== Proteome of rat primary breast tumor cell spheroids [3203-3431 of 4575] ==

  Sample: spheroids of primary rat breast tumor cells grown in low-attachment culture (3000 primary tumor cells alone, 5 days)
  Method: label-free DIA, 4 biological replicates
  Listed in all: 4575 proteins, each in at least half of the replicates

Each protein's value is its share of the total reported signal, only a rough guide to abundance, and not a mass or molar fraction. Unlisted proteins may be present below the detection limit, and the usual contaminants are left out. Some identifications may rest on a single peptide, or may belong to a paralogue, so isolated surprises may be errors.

3203. Ndufs6l1 (NADH dehydrogenase (ubiquinone) Fe-S protein 6): 15 ppm
3204. F3 (Tissue factor): 15 ppm, detected in 3 of 4
3205. Dpp8 (Dipeptidylpeptidase 8): 15 ppm
3206. Strip1 (Striatin interacting protein 1): 15 ppm
3207. Dnajc1 (DnaJ heat shock protein family (Hsp40) member C1): 15 ppm
3208. Slc31a1 (High affinity copper uptake protein 1): 15 ppm
3209. Epb41 (Protein 4.1): 15 ppm
3210. Prxl2a (Peroxiredoxin-like 2A): 15 ppm, detected in 3 of 4
3211. Cds2 (Phosphatidate cytidylyltransferase 2): 15 ppm
3212. Dnm3 (Dynamin-3): 14 ppm, detected in 2 of 4
3213. Chst2 (Sulfotransferase): 14 ppm, detected in 3 of 4
3214. Glrx2 (Glutaredoxin-2, mitochondrial): 14 ppm, detected in 3 of 4
3215. Pcyox1l (Pcyox1l protein): 14 ppm
3216. Slc39a14 (Solute carrier family 39 member 14): 14 ppm
3217. Xrcc4 (X-ray repair cross complementing 4): 14 ppm
3218. Cpped1 (Serine/threonine-protein phosphatase CPPED1): 14 ppm
3219. Mrps18b (28S ribosomal protein S18b, mitochondrial): 14 ppm
3220. Macroh2a1 (Core histone macro-H2A.1): 14 ppm, detected in 3 of 4
3221. Slc29a3 (Equilibrative nucleoside transporter 3): 14 ppm
3222. Tmtc3 (dolichyl-phosphate-mannose--protein mannosyltransferase): 14 ppm
3223. Papola (Poly(A) polymerase): 14 ppm
3224. Gskip (GSK3B-interacting protein): 14 ppm
3225. B3glct (Beta 3-glucosyltransferase): 14 ppm, detected in 3 of 4
3226. Exoc1 (Exocyst complex component 1): 14 ppm, detected in 3 of 4
3227. Asap1 (Arf-GAP with SH3 domain, ANK repeat and PH domain-containing protein 1): 14 ppm
3228. Pacc1 (Proton-activated chloride channel): 14 ppm
3229. Ndufs7 (NADH dehydrogenase [ubiquinone] iron-sulfur protein 7, mitochondrial): 14 ppm
3230. Heatr3 (HEAT repeat containing 3): 14 ppm
3231. Casp7 (Caspase 7): 14 ppm
3232. Golga4 (Golgin subfamily A member 4): 14 ppm
3233. Psmg1 (Proteasome assembly chaperone 1): 14 ppm
3234. Stat2 (Signal transducer and activator of transcription): 14 ppm
3235. Pum2 (Pumilio RNA-binding family member 2): 14 ppm, detected in 3 of 4
3236. Ndufaf7 (Protein arginine methyltransferase NDUFAF7, mitochondrial): 14 ppm, detected in 3 of 4
3237. Arl6 (ADP-ribosylation factor-like protein 6): 14 ppm, detected in 3 of 4
3238. Epm2aip1 (EPM2A interacting protein 1): 14 ppm, detected in 2 of 4
3239. Grhpr (Glyoxylate and hydroxypyruvate reductase): 14 ppm, detected in 3 of 4
3240. Chkb (Choline/ethanolamine kinase): 14 ppm, detected in 3 of 4
3241. Mkln1 (Muskelin): 14 ppm, detected in 3 of 4
3242. Agap3 (ArfGAP with GTPase domain, ankyrin repeat and PH domain 3): 14 ppm
3243. Atp2c1 (Calcium-transporting ATPase type 2C member 1): 14 ppm
3244. Ccdc90b (Coiled-coil domain-containing protein 90B, mitochondrial): 14 ppm, detected in 3 of 4
3245. Asmtl (Acetylserotonin O-methyltransferase-like): 14 ppm, detected in 3 of 4
3246. Palld (Palladin): 14 ppm
3247. Pgghg (Protein-glucosylgalactosylhydroxylysine glucosidase): 14 ppm, detected in 3 of 4
3248. Commd6 (COMM domain containing 6): 14 ppm
3249. Actr1b (Actin related protein 1B): 14 ppm
3250. L2hgdh (L-2-hydroxyglutarate dehydrogenase): 14 ppm
3251. Cstf3 (Cleavage stimulation factor subunit 3): 14 ppm
3252. Stxbp3 (Syntaxin binding protein 3): 14 ppm
3253. Mt1 (Metallothionein-1): 14 ppm
3254. Agpat3 (1-acylglycerol-3-phosphate O-acyltransferase 3): 14 ppm, detected in 2 of 4
3255. Ror2 (Receptor tyrosine kinase-like orphan receptor 2): 14 ppm, detected in 3 of 4
3256. Trappc5 (Trafficking protein particle complex subunit 5): 14 ppm, detected in 2 of 4
3257. Idua (Alpha-L-iduronidase): 14 ppm
3258. Trappc13 (Trafficking protein particle complex subunit 13): 14 ppm
3259. Pml (PML nuclear body scaffold): 14 ppm
3260. Dcaf7 (DDB1 and CUL4 associated factor 7): 14 ppm
3261. Nudt19 (Acyl-coenzyme A diphosphatase NUDT19): 14 ppm
3262. Impdh1 (Inosine-5'-monophosphate dehydrogenase 1): 14 ppm, detected in 3 of 4
3263. Hebp1 (Heme binding protein 1): 14 ppm
3264. Stk26 (Protein kinase domain-containing protein): 14 ppm, detected in 2 of 4
3265. Setd3 (Actin-histidine N-methyltransferase): 14 ppm
3266. Il6st (Interleukin-6 receptor subunit beta): 14 ppm
3267. Il33 (Interleukin-33): 14 ppm
3268. Nid2 (Nidogen-2): 14 ppm, detected in 3 of 4
3269. Ccdc51 (Mitochondrial potassium channel): 14 ppm
3270. Nubp1 (Cytosolic Fe-S cluster assembly factor NUBP1): 14 ppm
3271. Emc10 (ER membrane protein complex subunit 10): 14 ppm, detected in 2 of 4
3272. Sms-ps2 (Spermine synthase, pseudogene 1): 13 ppm
3273. Pdcd4 (Programmed cell death protein 4): 13 ppm
3274. Ndufa4l2 (NDUFA4, mitochondrial complex associated like 2): 13 ppm, detected in 2 of 4
3275. Specc1 (Sperm antigen with calponin homology and coiled-coil domains 1): 13 ppm
3276. Prkci (Protein kinase C iota type): 13 ppm
3277. Ehbp1l1 (EH domain binding protein 1-like 1): 13 ppm
3278. Lyar (Cell growth-regulating nucleolar protein): 13 ppm
3279. Ppp6r2 (Protein phosphatase 6, regulatory subunit 2): 13 ppm, detected in 3 of 4
3280. Ogn (Osteoglycin): 13 ppm, detected in 3 of 4
3281. Trex1 (exodeoxyribonuclease III): 13 ppm, detected in 3 of 4
3282. Ndufa6 (NADH dehydrogenase [ubiquinone] 1 alpha subcomplex subunit 6): 13 ppm, detected in 2 of 4
3283. Grwd1 (Glutamate-rich WD repeat-containing protein 1): 13 ppm
3284. Ap1s2 (AP complex subunit sigma): 13 ppm
3285. Ugt1a7 (UDP-glucuronosyltransferase 1A7): 13 ppm
3286. Rabggtb (Geranylgeranyl transferase type-2 subunit beta): 13 ppm
3287. Tmem245 (Transmembrane protein 245): 13 ppm, detected in 3 of 4
3288. Mrps7 (Small ribosomal subunit protein uS7m): 13 ppm
3289. Htt (Huntingtin): 13 ppm, detected in 3 of 4
3290. Golim4 (Golgi integral membrane protein 4): 13 ppm
3291. Rin2 (Ras and Rab interactor 2): 13 ppm
3292. Hscb (HscB mitochondrial iron-sulfur cluster co-chaperone): 13 ppm, detected in 2 of 4
3293. Rhbdd1 (Rhomboid-related protein 4): 13 ppm
3294. Acox3 (Peroxisomal acyl-coenzyme A oxidase 3): 13 ppm
3295. Stim1 (Stromal interaction molecule 1): 13 ppm
3296. Mrps31 (Small ribosomal subunit protein mS31): 13 ppm
3297. Abcb7 (Iron-sulfur clusters transporter ABCB7, mitochondrial): 13 ppm
3298. Alox15 (Polyunsaturated fatty acid lipoxygenase ALOX15): 13 ppm, detected in 2 of 4
3299. Elp2 (Elongator complex protein 2): 13 ppm
3300. Stam2 (Signal transducing adapter molecule 2): 13 ppm
3301. Ap3m2 (AP-3 complex subunit mu-2): 13 ppm, detected in 3 of 4
3302. Exosc7 (Exosome component 7): 13 ppm, detected in 3 of 4
3303. Nkiras2 (NFKB inhibitor interacting Ras-like 2): 13 ppm, detected in 3 of 4
3304. Gfer (FAD-linked sulfhydryl oxidase ALR): 13 ppm
3305. Ctnnb1 (Catenin beta-1): 13 ppm, detected in 3 of 4
3306. Hp1bp3 (Heterochromatin protein 1-binding protein 3): 13 ppm
3307. Ube3a (Ubiquitin-protein ligase E3A): 13 ppm
3308. Txlna (Taxilin alpha): 13 ppm
3309. Ube2b (Ubiquitin-conjugating enzyme E2 B): 13 ppm
3310. Mpv17 (Mitochondrial inner membrane protein Mpv17): 13 ppm
3311. Ppp4r2 (Protein phosphatase 4, regulatory subunit 2): 13 ppm
3312. Slc35b1 (Solute carrier family 35 member B1): 13 ppm
3313. Mettl1 (tRNA (guanine-N(7)-)-methyltransferase): 13 ppm
3314. Szrd1 (SUZ RNA-binding domain-containing): 13 ppm
3315. Gar1 (H/ACA ribonucleoprotein complex subunit 1): 13 ppm, detected in 2 of 4
3316. Mrps11 (Mitochondrial ribosomal protein S11): 13 ppm, detected in 2 of 4
3317. Afg3l1 (AFG3(ATPase family gene 3)-like 1 (S. cerevisiae)): 13 ppm
3318. Nccrp1 (NCCRP1, F-box associated domain containing): 13 ppm, detected in 2 of 4
3319. Mroh1 (Maestro heat-like repeat family member 1): 13 ppm, detected in 3 of 4
3320. Ube2q1 (Ubiquitin conjugating enzyme E2 Q1): 13 ppm
3321. Itch (E3 ubiquitin-protein ligase): 13 ppm, detected in 2 of 4
3322. Ppl (Periplakin): 13 ppm
3323. Fhl3 (Four and a half LIM domains 3): 13 ppm
3324. Smc2 (Structural maintenance of chromosomes protein): 13 ppm, detected in 2 of 4
3325. Cd2ap (CD2-associated protein): 13 ppm, detected in 3 of 4
3326. Mapk7 (Mitogen-activated protein kinase 7): 13 ppm, detected in 2 of 4
3327. Hectd1 (E3 ubiquitin-protein ligase): 13 ppm, detected in 3 of 4
3328. Ndufb11 (NADH dehydrogenase [ubiquinone] 1 beta subcomplex subunit 11, mitochondrial): 13 ppm
3329. Mnat1 (CDK-activating kinase assembly factor MAT1): 13 ppm
3330. Casp1 (Caspase-1): 13 ppm
3331. Tsr1 (TSR1, ribosome maturation factor): 13 ppm
3332. Tor1b (Torsin): 13 ppm
3333. Scyl1 (N-terminal kinase-like protein): 13 ppm, detected in 3 of 4
3334. Hycc1 (Family with sequence similarity 126, member A): 13 ppm
3335. Exoc4 (Exocyst complex component 4): 13 ppm
3336. Tjap1 (Tight junction associated protein 1): 13 ppm
3337. Hax1 (HCLS1-associated protein X-1): 13 ppm
3338. Ipo11-ps1 (Similar to importin 11): 13 ppm, detected in 3 of 4
3339. Rpa2 (Replication protein A 32 kDa subunit): 13 ppm
3340. Lrrc57 (Leucine-rich repeat-containing protein 57): 13 ppm
3341. Ca2 (Carbonic anhydrase 2): 13 ppm
3342. Nob1 (RNA-binding protein NOB1): 12 ppm, detected in 2 of 4
3343. Vwa8 (von Willebrand factor A domain containing 8): 12 ppm, detected in 3 of 4
3344. Uprt (Uracil phosphoribosyltransferase homolog): 12 ppm
3345. Sumf1 (Sulfatase modifying factor 1): 12 ppm
3346. Ston1 (Stonin-1): 12 ppm
3347. Sf3b2 (Splicing factor 3b, subunit 2): 12 ppm
3348. Il1r1 (Interleukin-1 receptor type 1): 12 ppm, detected in 2 of 4
3349. Rb1cc1 (RB1-inducible coiled-coil 1): 12 ppm
3350. Wdfy1 (WD repeat and FYVE domain containing 1): 12 ppm, detected in 3 of 4
3351. Golga3 (Golgin A3): 12 ppm
3352. Arg1 (Arginase-1): 12 ppm, detected in 2 of 4
3353. Tbc1d17 (TBC1 domain family, member 17): 12 ppm
3354. Nme3 (Nucleoside diphosphate kinase): 12 ppm
3355. Tle3 (Transducin-like enhancer protein 3): 12 ppm
3356. Arpc1a (Actin-related protein 2/3 complex subunit 1A): 12 ppm
3357. Dnajb6 (DnaJ homolog subfamily B member 6): 12 ppm
3358. Serpine2 (Glia-derived nexin): 12 ppm
3359. Pigu (GPI-anchor transamidase component PIGU): 12 ppm, detected in 3 of 4
3360. Bnip2 (BCL2 interacting protein 2): 12 ppm, detected in 3 of 4
3361. Mtmr6 (Phosphatidylinositol-3,5-bisphosphate 3-phosphatase MTMR6): 12 ppm, detected in 3 of 4
3362. Mrpl51 (39S ribosomal protein L51, mitochondrial): 12 ppm, detected in 3 of 4
3363. Msi2 (Musashi RNA-binding protein 2): 12 ppm
3364. Gtf2b (Transcription initiation factor IIB): 12 ppm
3365. Tra2b (Transformer-2 protein homolog beta): 12 ppm
3366. Snrnp200 (U5 small nuclear ribonucleoprotein 200 kDa helicase): 12 ppm, detected in 3 of 4
3367. Tprg1l (Tumor protein p63-regulated gene 1-like protein): 12 ppm
3368. Pkn2 (Serine/threonine-protein kinase N2): 12 ppm
3369. Nop56 (NOP56 ribonucleoprotein): 12 ppm, detected in 3 of 4
3370. Bcar1 (Breast cancer anti-estrogen resistance protein 1): 12 ppm, detected in 3 of 4
3371. Pik3r4 (Phosphoinositide 3-kinase regulatory subunit 4): 12 ppm
3372. Irf2bpl (Probable E3 ubiquitin-protein ligase IRF2BPL): 12 ppm, detected in 3 of 4
3373. Qtrt2 (Queuine tRNA-ribosyltransferase accessory subunit 2): 12 ppm, detected in 3 of 4
3374. Ptk2 (Focal adhesion kinase 1): 12 ppm
3375. Jmjd6 (Bifunctional arginine demethylase and lysyl-hydroxylase JMJD6): 12 ppm
3376. Elp3 (Elongator complex protein 3): 12 ppm, detected in 2 of 4
3377. Srgap2 (SLIT-ROBO Rho GTPase-activating protein 2): 12 ppm
3378. Fmr1nb (FMR1 neighbor): 12 ppm
3379. Mta2 (Metastasis associated 1 family, member 2): 12 ppm, detected in 3 of 4
3380. Nanp (N-acylneuraminate-9-phosphatase): 12 ppm, detected in 2 of 4
3381. Limd1 (LIM domain-containing protein 1): 12 ppm, detected in 3 of 4
3382. Ldlr (Low-density lipoprotein receptor): 12 ppm
3383. Stx8 (Syntaxin-8): 12 ppm, detected in 3 of 4
3384. Mybbp1a (Myb-binding protein 1A): 12 ppm
3385. Cdc23 (Cell division cycle 23): 12 ppm, detected in 3 of 4
3386. Rnf14 (RBR-type E3 ubiquitin transferase): 12 ppm, detected in 3 of 4
3387. Furin (Furin): 12 ppm, detected in 3 of 4
3388. Ipo8 (Importin 8): 12 ppm
3389. Cul4a (Cullin 4A): 12 ppm
3390. Phlda3 (Pleckstrin homology-like domain family A member 3): 12 ppm
3391. Slc1a5 (Neutral amino acid transporter B(0)): 12 ppm
3392. Snrpb2 (Small nuclear ribonucleoprotein polypeptide B2): 12 ppm
3393. Reps1 (RALBP1 associated Eps domain containing 1): 12 ppm
3394. Mvk (Mevalonate kinase): 12 ppm, detected in 3 of 4
3395. Gstt1 (Glutathione S-transferase theta-1): 12 ppm, detected in 2 of 4
3396. Ttyh3 (Protein tweety homolog): 12 ppm
3397. Nmd3 (60S ribosomal export protein NMD3): 12 ppm
3398. Slc25a25 (Mitochondrial adenyl nucleotide antiporter SLC25A25): 12 ppm, detected in 2 of 4
3399. Dock4 (Dedicator of cytokinesis 4): 12 ppm
3400. Cpne8 (Copine 8): 12 ppm, detected in 3 of 4
3401. Eefsec (Eukaryotic elongation factor, selenocysteine-tRNA-specific): 12 ppm
3402. Fbxo30 (F-box only protein 30): 12 ppm
3403. Commd5 (COMM domain-containing protein 5): 12 ppm, detected in 3 of 4
3404. Shoc2 (Leucine-rich repeat protein SHOC-2): 12 ppm
3405. Sco1 (Synthesis of cytochrome C oxidase 1): 11 ppm, detected in 3 of 4
3406. Supv3l1 (ATP-dependent RNA helicase SUPV3L1, mitochondrial): 11 ppm
3407. Rae1 (mRNA export factor): 11 ppm
3408. Bloc1s5 (Biogenesis of lysosome-related organelles complex 1 subunit 5): 11 ppm, detected in 3 of 4
3409. Polr2e (DNA-directed RNA polymerases I, II, and III subunit RPABC1): 11 ppm
3410. Aebp1 (Adipocyte enhancer-binding protein 1): 11 ppm, detected in 3 of 4
3411. Chmp2a (Charged multivesicular body protein 2A): 11 ppm, detected in 2 of 4
3412. Cnot3 (CCR4-NOT transcription complex, subunit 3): 11 ppm
3413. Tstd3 (Thiosulfate sulfurtransferase like domain containing 3): 11 ppm, detected in 3 of 4
3414. C1r (C1r protein): 11 ppm
3415. Zwint (Outer kinetochore KNL1 complex subunit ZWINT): 11 ppm, detected in 3 of 4
3416. Polr2b (DNA-directed RNA polymerase subunit beta): 11 ppm
3417. Chchd6 (MICOS complex subunit Mic25): 11 ppm
3418. Acot8 (Acyl-coenzyme A thioesterase 8): 11 ppm
3419. Oxa1l (OXA1L, mitochondrial inner membrane protein): 11 ppm
3420. Raly (RALY heterogeneous nuclear ribonucleoprotein): 11 ppm
3421. Nelfe (Negative elongation factor E): 11 ppm, detected in 3 of 4
3422. Tor2a (Torsin-2A): 11 ppm
3423. Anapc2 (Anaphase-promoting complex subunit 2): 11 ppm, detected in 2 of 4
3424. Dph5 (diphthine methyl ester synthase): 11 ppm
3425. Ggps1 (Geranylgeranyl pyrophosphate synthase): 11 ppm, detected in 2 of 4
3426. Babam2 (BRISC and BRCA1-A complex member 2): 11 ppm, detected in 3 of 4
3427. Clu (Clusterin): 11 ppm
3428. Stom (Stomatin): 11 ppm
3429. Polr2i (DNA-directed RNA polymerase subunit): 11 ppm, detected in 3 of 4
3430. Trmt6 (tRNA (adenine(58)-N(1))-methyltransferase non-catalytic subunit TRM6): 11 ppm
3431. Tmem119 (Transmembrane protein 119): 11 ppm